Inactive C-alpha-formylglycine-generating enzyme 2 (B4DLK7) in Homo sapiens

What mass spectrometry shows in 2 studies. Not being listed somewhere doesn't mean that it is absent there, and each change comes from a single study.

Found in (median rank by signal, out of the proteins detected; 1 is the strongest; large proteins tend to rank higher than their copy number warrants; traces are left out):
• pancreas: rank 1500 of 2600 (1 study)
• T2 cells: rank 2100 of 4700 (1 study)

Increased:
• pancreatoblastoma vs normal — formalin-fixed paraffin-embedded pancreas tissue from people — 1.6x (n=9)